# Ala-Pro

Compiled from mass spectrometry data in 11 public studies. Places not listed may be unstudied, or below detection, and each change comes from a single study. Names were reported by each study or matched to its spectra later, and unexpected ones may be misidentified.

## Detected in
  A549 cells (Homo sapiens); 2 studies
  jejunum lumen (Homo sapiens); 1 study
  feces (Homo sapiens); 1 study
  intestinal lumen (Homo sapiens); 1 study
  stool (Homo sapiens); 1 study
  A549 cells (Homo sapiens with Rickettsia parkeri); 1 study
  cecal contents (Mus musculus); 1 study
  cecal contents (Mus musculus with Eggerthella lenta); 1 study
  large intestine contents (Mus musculus); 1 study
  large intestine contents (Mus musculus with Eggerthella lenta); 1 study
  small intestine contents (Mus musculus); 1 study
  small intestine contents (Mus musculus with Eggerthella lenta); 1 study
  blood serum (Rattus norvegicus); 1 study

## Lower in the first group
  trophozoite-stage Plasmodium falciparum 3D7 parasites in cultured human red blood cells | MMV000073 vs DMSO | 17-fold (n=4)
  trophozoite-stage Plasmodium falciparum 3D7 parasites in cultured human red blood cells | MMV397264 vs DMSO | 17-fold (n=4)
  trophozoite-stage Plasmodium falciparum 3D7 parasites in cultured human red blood cells | OSM-S-313 vs DMSO | 15-fold (n=4)
  human feces | colorectal cancer vs healthy controls | 1.7-fold (n=30)
  ring-stage Plasmodium falciparum 3D7 parasites in infected human red blood cells | dihydroartemisinin (3 h) vs DMSO (3 h) | 4.4-fold (n=4)
  ring-stage Plasmodium falciparum 3D7 parasites in infected human red blood cells | dihydroartemisinin (6 h) vs DMSO (6 h) | 7.2-fold (n=4)
  ring-stage Plasmodium falciparum 3D7 parasites in infected human red blood cells | OZ277 (6 h) vs DMSO (6 h) | 4.9-fold (n=4)
  ring-stage Plasmodium falciparum 3D7 parasites in infected human red blood cells | OZ277 (9 h) vs DMSO (9 h) | 7.8-fold (n=4); this study has 2 more such comparisons
  magnet-purified trophozoite-stage Plasmodium falciparum 3D7-infected human red blood cells | compound 25 vs DMSO | 2.4-fold (n=4)